N-Methylaspartic acid

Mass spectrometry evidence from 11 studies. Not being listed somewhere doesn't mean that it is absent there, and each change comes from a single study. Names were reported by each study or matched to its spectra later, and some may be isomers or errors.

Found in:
feces (Homo sapiens) [2 studies]
eggs (Aedes albopictus) [1 study]
blood serum (Danio rerio) [1 study]
latex (Hevea brasiliensis) [1 study]
pluripotent stem cells (Homo sapiens) [1 study]
induced neurons (Homo sapiens) [1 study]
glioblastoma cells (Homo sapiens) [1 study]
CAR-T cells (Homo sapiens) [1 study]
glioblastoma neurospheres (Mus musculus) [1 study]
blood plasma (Rattus norvegicus) [1 study]
hippocampus (Rattus norvegicus) [1 study]
lung (Rattus norvegicus) [1 study]
liver (Rattus norvegicus) [1 study]
kidney (Rattus norvegicus) [1 study]
heart (Rattus norvegicus) [1 study]
adult female worms (Schistosoma mansoni) [1 study]

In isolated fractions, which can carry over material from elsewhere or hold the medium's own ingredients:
CAR-T cells, culture medium (Homo sapiens) [1 study]

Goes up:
antimicrobials vs untreated control, in intestine of adult zebrafish: 1.7-fold (n=8)
antimicrobials vs untreated control, in liver of adult zebrafish: 2.8-fold (n=8)